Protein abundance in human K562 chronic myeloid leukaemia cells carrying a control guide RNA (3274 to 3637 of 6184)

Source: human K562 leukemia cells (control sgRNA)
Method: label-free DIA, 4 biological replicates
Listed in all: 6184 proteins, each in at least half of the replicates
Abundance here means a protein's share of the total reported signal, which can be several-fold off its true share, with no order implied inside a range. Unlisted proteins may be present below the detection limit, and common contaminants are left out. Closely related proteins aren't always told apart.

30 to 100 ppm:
{"gene": "AFF1", "name": "AF4/FMR2 family member 1"}
{"gene": "ALDH1L1", "name": "Cytosolic 10-formyltetrahydrofolate dehydrogenase"}
{"gene": "ALG1", "name": "Chitobiosyldiphosphodolichol beta-mannosyltransferase"}
{"gene": "ANTXR2", "name": "Anthrax toxin receptor 2"}
{"gene": "APOE", "name": "Apolipoprotein E"}
{"gene": "ARMC8", "name": "Armadillo repeat-containing protein 8"}
{"gene": "ATP6V1F", "name": "V-type proton ATPase subunit F"}
{"gene": "BLTP3A", "name": "Bridge-like lipid transfer protein family member 3A"}
{"gene": "CC2D1B", "name": "Coiled-coil and C2 domain-containing protein 1B"}
{"gene": "CHEK1", "name": "Serine/threonine-protein kinase Chk1"}
{"gene": "CHML", "name": "Rab proteins geranylgeranyltransferase component A 2"}
{"gene": "CTNNA1", "name": "Catenin alpha-1"}
{"gene": "DDX24", "name": "ATP-dependent RNA helicase DDX24"}
{"gene": "DECR2", "name": "Peroxisomal 2,4-dienoyl-CoA reductase [(3E)-enoyl-CoA-producing]"}
{"gene": "EHBP1L1", "name": "EH domain-binding protein 1-like protein 1"}
{"gene": "FLYWCH2", "name": "FLYWCH family member 2"}
{"gene": "GEMIN4", "name": "Gem-associated protein 4"}
{"gene": "GFER", "name": "FAD-linked sulfhydryl oxidase ALR"}
{"gene": "GLCE", "name": "D-glucuronyl C5-epimerase"}
{"gene": "GLUD2", "name": "Glutamate dehydrogenase 2, mitochondrial"}
{"gene": "GNE", "name": "Bifunctional UDP-N-acetylglucosamine 2-epimerase/N-acetylmannosamine kinase"}
{"gene": "IRF2BP2", "name": "Interferon regulatory factor 2-binding protein 2"}
{"gene": "KEAP1", "name": "Kelch-like ECH-associated protein 1"}
{"gene": "KTI12", "name": "Protein KTI12 homolog"}
{"gene": "MED18", "name": "Mediator of RNA polymerase II transcription subunit 18"}
{"gene": "METTL3", "name": "N(6)-adenosine-methyltransferase catalytic subunit METTL3"}
{"gene": "MIS12", "name": "Protein MIS12 homolog"}
{"gene": "NACC1", "name": "Nucleus accumbens-associated protein 1"}
{"gene": "NDUFS6", "name": "NADH dehydrogenase [ubiquinone] iron-sulfur protein 6, mitochondrial"}
{"gene": "NEK9", "name": "Serine/threonine-protein kinase Nek9"}
{"gene": "NNMT", "name": "Nicotinamide N-methyltransferase"}
{"gene": "PARS2", "name": "Probable proline--tRNA ligase, mitochondrial"}
{"gene": "PDPR", "name": "Pyruvate dehydrogenase phosphatase regulatory subunit, mitochondrial"}
{"gene": "PFKFB2", "name": "6-phosphofructo-2-kinase/fructose-2,6-bisphosphatase 2"}
{"gene": "PGPEP1", "name": "Pyroglutamyl-peptidase 1"}
{"gene": "PLS1", "name": "Plastin-1"}
{"gene": "PNKP", "name": "Bifunctional polynucleotide phosphatase/kinase"}
{"gene": "PNPLA6", "name": "Patatin-like phospholipase domain-containing protein 6"}
{"gene": "POLR3B", "name": "DNA-directed RNA polymerase III subunit RPC2"}
{"gene": "POLR3D", "name": "DNA-directed RNA polymerase III subunit RPC4"}
{"gene": "PPM1H", "name": "Protein phosphatase 1H"}
{"gene": "PXMP2", "name": "Peroxisomal membrane protein 2"}
{"gene": "RAMAC", "name": "RNA guanine-N7 methyltransferase activating subunit"}
{"gene": "RCC1L", "name": "RCC1-like G exchanging factor-like protein"}
{"gene": "RNF20", "name": "E3 ubiquitin-protein ligase BRE1A"}
{"gene": "RPP38", "name": "Ribonuclease P protein subunit p38"}
{"gene": "SCML2", "name": "Sex comb on midleg-like protein 2"}
{"gene": "SCYL2", "name": "SCY1-like protein 2"}
{"gene": "SLC25A19", "name": "Mitochondrial thiamine pyrophosphate carrier"}
{"gene": "STK38", "name": "Serine/threonine-protein kinase 38"}
{"gene": "SUN1", "name": "SUN domain-containing protein 1"}
{"gene": "TAMM41", "name": "Phosphatidate cytidylyltransferase, mitochondrial"}
{"gene": "THEM4", "name": "Acyl-coenzyme A thioesterase THEM4"}
{"gene": "TMED1", "name": "Transmembrane emp24 domain-containing protein 1"}
{"gene": "TRIM33", "name": "E3 ubiquitin-protein ligase TRIM33"}
{"gene": "TRMT5", "name": "tRNA (guanine(37)-N(1))-methyltransferase"}
{"gene": "UBE2Z", "name": "Ubiquitin-conjugating enzyme E2 Z"}
{"gene": "YRDC", "name": "Threonylcarbamoyl-AMP synthase"}
{"gene": "ZC3H13", "name": "Zinc finger CCCH domain-containing protein 13"}

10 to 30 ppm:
{"symbol": "ABRAXAS2", "protein name": "BRISC complex subunit Abraxas 2"}
{"symbol": "ACSF3", "protein name": "Malonate--CoA ligase ACSF3, mitochondrial"}
{"symbol": "ADPGK", "protein name": "ADP-dependent glucokinase"}
{"symbol": "AFG2B", "protein name": "ATPase family gene 2 protein homolog B"}
{"symbol": "AGPAT2", "protein name": "1-acyl-sn-glycerol-3-phosphate acyltransferase beta"}
{"symbol": "AKAP8", "protein name": "A-kinase anchor protein 8"}
{"symbol": "ALG9", "protein name": "Alpha-1,2-mannosyltransferase ALG9"}
{"symbol": "ANAPC2", "protein name": "Anaphase-promoting complex subunit 2"}
{"symbol": "ANAPC4", "protein name": "Anaphase-promoting complex subunit 4"}
{"symbol": "ANKMY2", "protein name": "Ankyrin repeat and MYND domain-containing protein 2"}
{"symbol": "ANKZF1", "protein name": "tRNA endonuclease ANKZF1"}
{"symbol": "AP1S1", "protein name": "AP-1 complex subunit sigma-1A"}
{"symbol": "ARFIP2", "protein name": "Arfaptin-2"}
{"symbol": "ARL6IP5", "protein name": "PRA1 family protein 3"}
{"symbol": "ATOX1", "protein name": "Copper transport protein ATOX1"}
{"symbol": "BABAM2", "protein name": "BRISC and BRCA1-A complex member 2"}
{"symbol": "BCL10", "protein name": "B-cell lymphoma/leukemia 10"}
{"symbol": "BLM", "protein name": "RecQ-like DNA helicase BLM"}
{"symbol": "BOD1L1", "protein name": "Biorientation of chromosomes in cell division protein 1-like 1"}
{"symbol": "C15orf40", "protein name": "UPF0235 protein C15orf40"}
{"symbol": "C1orf52", "protein name": "UPF0690 protein C1orf52"}
{"symbol": "CAMK2G/CAMK2D", "protein name": "Calcium/calmodulin-dependent protein kinase type II subunit gamma"}
{"symbol": "CAND2", "protein name": "Cullin-associated NEDD8-dissociated protein 2"}
{"symbol": "CBL", "protein name": "E3 ubiquitin-protein ligase CBL"}
{"symbol": "CCDC22", "protein name": "Coiled-coil domain-containing protein 22"}
{"symbol": "CCDC25", "protein name": "Coiled-coil domain-containing protein 25"}
{"symbol": "CCDC51", "protein name": "Mitochondrial potassium channel"}
{"symbol": "CCDC59", "protein name": "Thyroid transcription factor 1-associated protein 26"}
{"symbol": "CCNH", "protein name": "Cyclin-H"}
{"symbol": "CCZ1B/CCZ1", "protein name": "Vacuolar fusion protein CCZ1 homolog B"}
{"symbol": "CDC42BPA/CDC42BPB", "protein name": "Serine/threonine-protein kinase MRCK alpha"}
{"symbol": "CDC42EP1", "protein name": "Cdc42 effector protein 1"}
{"symbol": "CDC42EP4", "protein name": "Cdc42 effector protein 4"}
{"symbol": "CDK11A", "protein name": "Cyclin-dependent kinase 11A"}
{"symbol": "CDKN2AIP", "protein name": "CDKN2A-interacting protein"}
{"symbol": "CDYL", "protein name": "Chromodomain Y-like protein"}
{"symbol": "CENPB", "protein name": "Major centromere autoantigen B"}
{"symbol": "CEPT1", "protein name": "Choline/ethanolaminephosphotransferase 1"}
{"symbol": "CERT1", "protein name": "Ceramide transfer protein"}
{"symbol": "CFAP141", "protein name": "Cilia- and flagella-associated protein 141"}
{"symbol": "CHAF1A", "protein name": "Chromatin assembly factor 1 subunit A"}
{"symbol": "CHAMP1", "protein name": "Chromosome alignment-maintaining phosphoprotein 1"}
{"symbol": "CHPT1", "protein name": "Cholinephosphotransferase 1"}
{"symbol": "CLP1", "protein name": "Polyribonucleotide 5'-hydroxyl-kinase Clp1"}
{"symbol": "CMPK2", "protein name": "UMP-CMP kinase 2, mitochondrial"}
{"symbol": "CNOT11", "protein name": "CCR4-NOT transcription complex subunit 11"}
{"symbol": "CNPY3", "protein name": "Protein canopy homolog 3"}
{"symbol": "COQ8A", "protein name": "Atypical kinase COQ8A, mitochondrial"}
{"symbol": "CRADD", "protein name": "Death domain-containing protein CRADD"}
{"symbol": "CRK", "protein name": "Adapter molecule crk"}
{"symbol": "CRLF3", "protein name": "Cytokine receptor-like factor 3"}
{"symbol": "CRNKL1", "protein name": "Crooked neck-like protein 1"}
{"symbol": "CRYZL1", "protein name": "Quinone oxidoreductase-like protein 1"}
{"symbol": "CT55", "protein name": "Cancer/testis antigen 55"}
{"symbol": "CYRIA", "protein name": "CYFIP-related Rac1 interactor A"}
{"symbol": "CYSTM1", "protein name": "Cysteine-rich and transmembrane domain-containing protein 1"}
{"symbol": "DBT", "protein name": "Lipoamide acyltransferase component of branched-chain alpha-keto acid dehydrogenase complex, mitochondrial"}
{"symbol": "DCTN5", "protein name": "Dynactin subunit 5"}
{"symbol": "DEF6", "protein name": "Differentially expressed in FDCP 6 homolog"}
{"symbol": "DHRS4", "protein name": "Dehydrogenase/reductase SDR family member 4"}
{"symbol": "DHX36", "protein name": "ATP-dependent DNA/RNA helicase DHX36"}
{"symbol": "DHX38", "protein name": "Pre-mRNA-splicing factor ATP-dependent RNA helicase PRP16"}
{"symbol": "DIP2B", "protein name": "Disco-interacting protein 2 homolog B"}
{"symbol": "DNAAF10", "protein name": "Dynein axonemal assembly factor 10"}
{"symbol": "DNAJC21", "protein name": "DnaJ homolog subfamily C member 21"}
{"symbol": "DUSP3", "protein name": "Dual specificity protein phosphatase 3"}
{"symbol": "DYNLT1", "protein name": "Dynein light chain Tctex-type 1"}
{"symbol": "EARS2", "protein name": "Nondiscriminating glutamyl-tRNA synthetase EARS2, mitochondrial"}
{"symbol": "EHD4", "protein name": "EH domain-containing protein 4"}
{"symbol": "ELMOD2", "protein name": "ELMO domain-containing protein 2"}
{"symbol": "ELOA", "protein name": "Elongin-A"}
{"symbol": "ELP5", "protein name": "Elongator complex protein 5"}
{"symbol": "EML3", "protein name": "Echinoderm microtubule-associated protein-like 3"}
{"symbol": "ENO2", "protein name": "Gamma-enolase"}
{"symbol": "EPN1", "protein name": "Epsin-1"}
{"symbol": "ERMP1", "protein name": "Endoplasmic reticulum metallopeptidase 1"}
{"symbol": "ESS2", "protein name": "Splicing factor ESS-2 homolog"}
{"symbol": "EXOC3", "protein name": "Exocyst complex component 3"}
{"symbol": "FANCD2", "protein name": "Fanconi anemia group D2 protein"}
{"symbol": "FASTKD2", "protein name": "FAST kinase domain-containing protein 2, mitochondrial"}
{"symbol": "FASTKD5", "protein name": "FAST kinase domain-containing protein 5, mitochondrial"}
{"symbol": "FBXL19", "protein name": "F-box/LRR-repeat protein 19"}
{"symbol": "FOXL2/FOXF1/FOXF2", "protein name": "Forkhead box protein L2"}
{"symbol": "FUCA2", "protein name": "Plasma alpha-L-fucosidase"}
{"symbol": "GADD45GIP1", "protein name": "Large ribosomal subunit protein mL64"}
{"symbol": "GCHFR", "protein name": "GTP cyclohydrolase 1 feedback regulatory protein"}
{"symbol": "GGA1", "protein name": "ADP-ribosylation factor-binding protein GGA1"}
{"symbol": "GINS2", "protein name": "DNA replication complex GINS protein PSF2"}
{"symbol": "GIPC1", "protein name": "PDZ domain-containing protein GIPC1"}
{"symbol": "GNPNAT1", "protein name": "Glucosamine 6-phosphate N-acetyltransferase"}
{"symbol": "GOLPH3L", "protein name": "Golgi phosphoprotein 3-like"}
{"symbol": "GOSR2", "protein name": "Golgi SNAP receptor complex member 2"}
{"symbol": "GPAT4", "protein name": "Glycerol-3-phosphate acyltransferase 4"}
{"symbol": "GPN1", "protein name": "GPN-loop GTPase 1"}
{"symbol": "GPR89A/GPR89B", "protein name": "Golgi pH regulator A"}
{"symbol": "GRIPAP1", "protein name": "GRIP1-associated protein 1"}
{"symbol": "GRN", "protein name": "Progranulin"}
{"symbol": "GSE1", "protein name": "Genetic suppressor element 1"}
{"symbol": "GTF2B", "protein name": "Transcription initiation factor IIB"}
{"symbol": "GTF3C3", "protein name": "General transcription factor 3C polypeptide 3"}
{"symbol": "GUF1", "protein name": "Translation factor GUF1, mitochondrial"}
{"symbol": "H2BC17", "protein name": "Histone H2B type 1-O"}
{"symbol": "HARS2", "protein name": "Histidine--tRNA ligase, mitochondrial"}
{"symbol": "HAUS4", "protein name": "HAUS augmin-like complex subunit 4"}
{"symbol": "HERC1", "protein name": "Probable E3 ubiquitin-protein ligase HERC1"}
{"symbol": "HIP1/HIP1R", "protein name": "Huntingtin-interacting protein 1"}
{"symbol": "HIRIP3", "protein name": "HIRA-interacting protein 3"}
{"symbol": "HLCS", "protein name": "Biotin--protein ligase"}
{"symbol": "HMCES", "protein name": "Abasic site processing protein HMCES"}
{"symbol": "HMG20A", "protein name": "High mobility group protein 20A"}
{"symbol": "HOXB4", "protein name": "Homeobox protein Hox-B4"}
{"symbol": "HSF1", "protein name": "Heat shock factor protein 1"}
{"symbol": "HYDIN", "protein name": "Hydrocephalus-inducing protein homolog"}
{"symbol": "IKBIP", "protein name": "Inhibitor of nuclear factor kappa-B kinase-interacting protein"}
{"symbol": "IKBKB", "protein name": "Inhibitor of nuclear factor kappa-B kinase subunit beta"}
{"symbol": "INPPL1", "protein name": "Phosphatidylinositol 3,4,5-trisphosphate 5-phosphatase 2"}
{"symbol": "INTS4", "protein name": "Integrator complex subunit 4"}
{"symbol": "IPO13", "protein name": "Importin-13"}
{"symbol": "IRAK4", "protein name": "Interleukin-1 receptor-associated kinase 4"}
{"symbol": "IRF2BP1", "protein name": "Interferon regulatory factor 2-binding protein 1"}
{"symbol": "ISG15", "protein name": "Ubiquitin-like protein ISG15"}
{"symbol": "ITPKA", "protein name": "Inositol-trisphosphate 3-kinase A"}
{"symbol": "KATNB1", "protein name": "Katanin p80 WD40 repeat-containing subunit B1"}
{"symbol": "KIF14", "protein name": "Kinesin-like protein KIF14"}
{"symbol": "KIFBP", "protein name": "KIF-binding protein"}
{"symbol": "KLC2", "protein name": "Kinesin light chain 2"}
{"symbol": "LEO1", "protein name": "RNA polymerase-associated protein LEO1"}
{"symbol": "LETMD1", "protein name": "LETM1 domain-containing protein 1"}
{"symbol": "LIN7C", "protein name": "Protein lin-7 homolog C"}
{"symbol": "LYSMD2", "protein name": "LysM and putative peptidoglycan-binding domain-containing protein 2"}
{"symbol": "MAP3K4", "protein name": "Mitogen-activated protein kinase kinase kinase 4"}
{"symbol": "MAPK8/MAPK9", "protein name": "Mitogen-activated protein kinase 8"}
{"symbol": "MARCHF5", "protein name": "E3 ubiquitin-protein ligase MARCHF5"}
{"symbol": "MAX", "protein name": "Protein max"}
{"symbol": "MCRIP1", "protein name": "Mapk-regulated corepressor-interacting protein 1"}
{"symbol": "ME1", "protein name": "NADP-dependent malic enzyme"}
{"symbol": "MED24", "protein name": "Mediator of RNA polymerase II transcription subunit 24"}
{"symbol": "METAP2", "protein name": "Methionine aminopeptidase 2"}
{"symbol": "MFGE8", "protein name": "Lactadherin"}
{"symbol": "MGAT2", "protein name": "Alpha-1,6-mannosyl-glycoprotein 2-beta-N-acetylglucosaminyltransferase"}
{"symbol": "MLF2", "protein name": "Myeloid leukemia factor 2"}
{"symbol": "MLH1", "protein name": "DNA mismatch repair protein Mlh1"}
{"symbol": "MMGT1", "protein name": "ER membrane protein complex subunit 5"}
{"symbol": "MORF4L2", "protein name": "Mortality factor 4-like protein 2"}
{"symbol": "MRM1", "protein name": "rRNA methyltransferase 1, mitochondrial"}
{"symbol": "MRPL51", "protein name": "Large ribosomal subunit protein mL51"}
{"symbol": "MRS2", "protein name": "Magnesium transporter MRS2 homolog, mitochondrial"}
{"symbol": "MSH3", "protein name": "DNA mismatch repair protein Msh3"}
{"symbol": "MSTO1", "protein name": "Protein misato homolog 1"}
{"symbol": "MVB12A", "protein name": "Multivesicular body subunit 12A"}
{"symbol": "NCDN", "protein name": "Neurochondrin"}
{"symbol": "NEBL", "protein name": "Nebulette"}
{"symbol": "NENF", "protein name": "Neudesin"}
{"symbol": "NFIC", "protein name": "Nuclear factor 1 C-type"}
{"symbol": "NIF3L1", "protein name": "NIF3-like protein 1"}
{"symbol": "NKAP", "protein name": "NF-kappa-B-activating protein"}
{"symbol": "NMI", "protein name": "N-myc-interactor"}
{"symbol": "NSL1", "protein name": "Kinetochore-associated protein NSL1 homolog"}
{"symbol": "NSMCE3", "protein name": "Non-structural maintenance of chromosomes element 3 homolog"}
{"symbol": "NSMCE4A", "protein name": "Non-structural maintenance of chromosomes element 4 homolog A"}
{"symbol": "NUDCD3", "protein name": "NudC domain-containing protein 3"}
{"symbol": "NUDT2", "protein name": "Bis(5'-nucleosyl)-tetraphosphatase [asymmetrical]"}
{"symbol": "OGA", "protein name": "Protein O-GlcNAcase"}
{"symbol": "ORC3", "protein name": "Origin recognition complex subunit 3"}
{"symbol": "ORC5", "protein name": "Origin recognition complex subunit 5"}
{"symbol": "OS9", "protein name": "Protein OS-9"}
{"symbol": "PARL", "protein name": "Presenilin-associated rhomboid-like protein, mitochondrial"}
{"symbol": "PBRM1", "protein name": "Protein polybromo-1"}
{"symbol": "PBX2", "protein name": "Pre-B-cell leukemia transcription factor 2"}
{"symbol": "PDCL", "protein name": "Phosducin-like protein"}
{"symbol": "PEX11B", "protein name": "Peroxisomal membrane protein 11B"}
{"symbol": "PIGK", "protein name": "GPI-anchor transamidase"}
{"symbol": "PIP4P2", "protein name": "Type 2 phosphatidylinositol 4,5-bisphosphate 4-phosphatase"}
{"symbol": "PLCD1", "protein name": "1-phosphatidylinositol 4,5-bisphosphate phosphodiesterase delta-1"}
{"symbol": "PLEKHA5", "protein name": "Pleckstrin homology domain-containing family A member 5"}
{"symbol": "PMF1", "protein name": "Polyamine-modulated factor 1"}
{"symbol": "PNISR", "protein name": "Arginine/serine-rich protein PNISR"}
{"symbol": "POGLUT2", "protein name": "Protein O-glucosyltransferase 2"}
{"symbol": "POLG", "protein name": "DNA polymerase subunit gamma-1"}
{"symbol": "POLR2J/POLR2J2/POLR2J3", "protein name": "DNA-directed RNA polymerase II subunit RPB11-a"}
{"symbol": "POLR3F", "protein name": "DNA-directed RNA polymerase III subunit RPC6"}
{"symbol": "POMP", "protein name": "Proteasome maturation protein"}
{"symbol": "PPIL3", "protein name": "Peptidyl-prolyl cis-trans isomerase-like 3"}
{"symbol": "PPP1R9B", "protein name": "Neurabin-2"}
{"symbol": "PPP2CB", "protein name": "Serine/threonine-protein phosphatase 2A catalytic subunit beta isoform"}
{"symbol": "PPP4R3A", "protein name": "Serine/threonine-protein phosphatase 4 regulatory subunit 3A"}
{"symbol": "PPT2", "protein name": "Lysosomal thioesterase PPT2"}
{"symbol": "PRMT7", "protein name": "Protein arginine N-methyltransferase 7"}
{"symbol": "PRUNE1", "protein name": "Exopolyphosphatase PRUNE1"}
{"symbol": "PTGFRN", "protein name": "Prostaglandin F2 receptor negative regulator"}
{"symbol": "PTK2", "protein name": "Focal adhesion kinase 1"}
{"symbol": "PTP4A2", "protein name": "Protein tyrosine phosphatase type IVA 2"}
{"symbol": "PTPN12", "protein name": "Tyrosine-protein phosphatase non-receptor type 12"}
{"symbol": "PUM2", "protein name": "Pumilio homolog 2"}
{"symbol": "PYCR3", "protein name": "Pyrroline-5-carboxylate reductase 3"}
{"symbol": "QRSL1", "protein name": "Glutamyl-tRNA(Gln) amidotransferase subunit A, mitochondrial"}
{"symbol": "RAB23", "protein name": "Ras-related protein Rab-23"}
{"symbol": "RAB4B", "protein name": "Ras-related protein Rab-4B"}
{"symbol": "RAB5B", "protein name": "Ras-related protein Rab-5B"}
{"symbol": "RABEPK", "protein name": "Rab9 effector protein with kelch motifs"}
{"symbol": "RBM6", "protein name": "RNA-binding protein 6"}
{"symbol": "RBMX2", "protein name": "RNA-binding motif protein, X-linked 2"}
{"symbol": "REEP4", "protein name": "Receptor expression-enhancing protein 4"}
{"symbol": "REPIN1", "protein name": "DNA-binding protein REPIN1"}
{"symbol": "RFC1", "protein name": "Replication factor C subunit 1"}
{"symbol": "RILP", "protein name": "Rab-interacting lysosomal protein"}
{"symbol": "RINT1", "protein name": "RAD50-interacting protein 1"}
{"symbol": "RIPK1", "protein name": "Receptor-interacting serine/threonine-protein kinase 1"}
{"symbol": "RNASEH2C", "protein name": "Ribonuclease H2 subunit C"}
{"symbol": "RNF114", "protein name": "E3 ubiquitin-protein ligase RNF114"}
{"symbol": "RNF14", "protein name": "E3 ubiquitin-protein ligase RNF14"}
{"symbol": "RNGTT", "protein name": "mRNA-capping enzyme"}
{"symbol": "ROCK1", "protein name": "Rho-associated protein kinase 1"}
{"symbol": "RPF1", "protein name": "Ribosome production factor 1"}
{"symbol": "RPRD2", "protein name": "Regulation of nuclear pre-mRNA domain-containing protein 2"}
{"symbol": "RRAS2", "protein name": "Ras-related protein R-Ras2"}
{"symbol": "RTN4IP1", "protein name": "NAD(P)H oxidoreductase RTN4IP1, mitochondrial"}
{"symbol": "RUFY3/RUFY1", "protein name": "Protein RUFY3"}
{"symbol": "RUNX1", "protein name": "Runt-related transcription factor 1"}
{"symbol": "SAAL1", "protein name": "Protein SAAL1"}
{"symbol": "SAMHD1", "protein name": "Deoxynucleoside triphosphate triphosphohydrolase SAMHD1"}
{"symbol": "SAP130", "protein name": "Histone deacetylase complex subunit SAP130"}
{"symbol": "SCAMP2", "protein name": "Secretory carrier-associated membrane protein 2"}
{"symbol": "SCFD2", "protein name": "Sec1 family domain-containing protein 2"}
{"symbol": "SCO2", "protein name": "Protein SCO2 homolog, mitochondrial"}
{"symbol": "SEC11C", "protein name": "Signal peptidase complex catalytic subunit SEC11C"}
{"symbol": "SEC24A", "protein name": "Protein transport protein Sec24A"}
{"symbol": "SFT2D2", "protein name": "Vesicle transport protein SFT2B"}
{"symbol": "SGPL1", "protein name": "Sphingosine-1-phosphate lyase 1"}
{"symbol": "SGSM2", "protein name": "Small G protein signaling modulator 2"}
{"symbol": "SH3BP1", "protein name": "SH3 domain-binding protein 1"}
{"symbol": "SHPK", "protein name": "Sedoheptulokinase"}
{"symbol": "SIGMAR1", "protein name": "Sigma non-opioid intracellular receptor 1"}
{"symbol": "SIRT2", "protein name": "NAD-dependent protein deacetylase sirtuin-2"}
{"symbol": "SKA2", "protein name": "Spindle and kinetochore-associated protein 2"}
{"symbol": "SLC25A17", "protein name": "Peroxisomal membrane protein PMP34"}
{"symbol": "SLC30A6", "protein name": "Zinc transporter 6"}
{"symbol": "SLC43A1", "protein name": "Large neutral amino acids transporter small subunit 3"}
{"symbol": "SLC5A6", "protein name": "Sodium-dependent multivitamin transporter"}
{"symbol": "SMARCD1", "protein name": "SWI/SNF-related matrix-associated actin-dependent regulator of chromatin subfamily D member 1"}
{"symbol": "SMIM1", "protein name": "Small integral membrane protein 1"}
{"symbol": "SMIM20", "protein name": "Small integral membrane protein 20"}
{"symbol": "SMN1", "protein name": "Survival motor neuron protein"}
{"symbol": "SNAPIN", "protein name": "SNARE-associated protein Snapin"}
{"symbol": "SNX27", "protein name": "Sorting nexin-27"}
{"symbol": "SOCS2", "protein name": "Suppressor of cytokine signaling 2"}
{"symbol": "SPDL1", "protein name": "Protein Spindly"}
{"symbol": "SPEN", "protein name": "Msx2-interacting protein"}
{"symbol": "SPG21", "protein name": "Maspardin"}
{"symbol": "SPNS1", "protein name": "Protein spinster homolog 1"}
{"symbol": "SPRY4", "protein name": "Protein sprouty homolog 4"}
{"symbol": "SPTB/SPTBN1", "protein name": "Spectrin beta chain, erythrocytic"}
{"symbol": "SREK1", "protein name": "Splicing regulatory glutamine/lysine-rich protein 1"}
{"symbol": "SRFBP1", "protein name": "Serum response factor-binding protein 1"}
{"symbol": "STEAP3", "protein name": "Metalloreductase STEAP3"}
{"symbol": "STRN4", "protein name": "Striatin-4"}
{"symbol": "SUDS3", "protein name": "Sin3 histone deacetylase corepressor complex component SDS3"}
{"symbol": "SYK", "protein name": "Tyrosine-protein kinase SYK"}
{"symbol": "TBC1D23", "protein name": "TBC1 domain family member 23"}
{"symbol": "TBC1D24", "protein name": "TBC1 domain family member 24"}
{"symbol": "TBC1D8B", "protein name": "TBC1 domain family member 8B"}
{"symbol": "TBK1", "protein name": "Serine/threonine-protein kinase TBK1"}
{"symbol": "TEX264", "protein name": "Testis-expressed protein 264"}
{"symbol": "TFR2", "protein name": "Transferrin receptor protein 2"}
{"symbol": "THADA", "protein name": "tRNA (32-2'-O)-methyltransferase regulator THADA"}
{"symbol": "THEM6", "protein name": "Protein THEM6"}
{"symbol": "TIMP1", "protein name": "Metalloproteinase inhibitor 1"}
{"symbol": "TKFC", "protein name": "Triokinase/FMN cyclase"}
{"symbol": "TLK1", "protein name": "Serine/threonine-protein kinase tousled-like 1"}
{"symbol": "TMEM184C", "protein name": "Transmembrane protein 184C"}
{"symbol": "TMEM245", "protein name": "Transmembrane protein 245"}
{"symbol": "TMEM35B", "protein name": "Transmembrane protein 35B"}
{"symbol": "TMEM41A", "protein name": "Transmembrane protein 41A"}
{"symbol": "TOR3A", "protein name": "Torsin-3A"}
{"symbol": "TPM2", "protein name": "Tropomyosin beta chain"}
{"symbol": "TRIM4", "protein name": "E3 ubiquitin-protein ligase TRIM4"}
{"symbol": "TRIM56", "protein name": "E3 ubiquitin-protein ligase TRIM56"}
{"symbol": "UBE2T", "protein name": "Ubiquitin-conjugating enzyme E2 T"}
{"symbol": "UBE3C", "protein name": "Ubiquitin-protein ligase E3C"}
{"symbol": "UFSP2", "protein name": "Ufm1-specific protease 2"}
{"symbol": "UPF2", "protein name": "Regulator of nonsense transcripts 2"}
{"symbol": "URB1", "protein name": "Nucleolar pre-ribosomal-associated protein 1"}
{"symbol": "USP36", "protein name": "Ubiquitin carboxyl-terminal hydrolase 36"}
{"symbol": "VCPIP1", "protein name": "Deubiquitinating protein VCPIP1"}
{"symbol": "VMA22", "protein name": "Vacuolar ATPase assembly protein VMA22"}
{"symbol": "VPS33B", "protein name": "Vacuolar protein sorting-associated protein 33B"}
{"symbol": "VPS37C", "protein name": "Vacuolar protein sorting-associated protein 37C"}
{"symbol": "VPS45", "protein name": "Vacuolar protein sorting-associated protein 45"}
{"symbol": "VPS72", "protein name": "Vacuolar protein sorting-associated protein 72 homolog"}
{"symbol": "VWA8", "protein name": "von Willebrand factor A domain-containing protein 8"}
{"symbol": "WASH3P/WASH2P", "protein name": "Putative WAS protein family homolog 3"}
{"symbol": "WASHC2A/WASHC2C", "protein name": "WASH complex subunit 2A"}
{"symbol": "WDR70", "protein name": "WD repeat-containing protein 70"}
{"symbol": "WDR76", "protein name": "WD repeat-containing protein 76"}
{"symbol": "WRN", "protein name": "Bifunctional 3'-5' exonuclease/ATP-dependent helicase WRN"}
{"symbol": "XPC", "protein name": "DNA repair protein complementing XP-C cells"}
{"symbol": "XPR1", "protein name": "Solute carrier family 53 member 1"}
{"symbol": "YLPM1", "protein name": "YLP motif-containing protein 1"}
{"symbol": "YPEL5", "protein name": "Protein yippee-like 5"}
{"symbol": "ZFPL1", "protein name": "Zinc finger protein-like 1"}
{"symbol": "ZNF22", "protein name": "Zinc finger protein 22"}
{"symbol": "ZNF609", "protein name": "Zinc finger protein 609"}
{"symbol": "ZNF687", "protein name": "Zinc finger protein 687"}
{"symbol": "ZNF787", "protein name": "Zinc finger protein 787"}
{"symbol": "ZWILCH", "protein name": "Protein zwilch homolog"}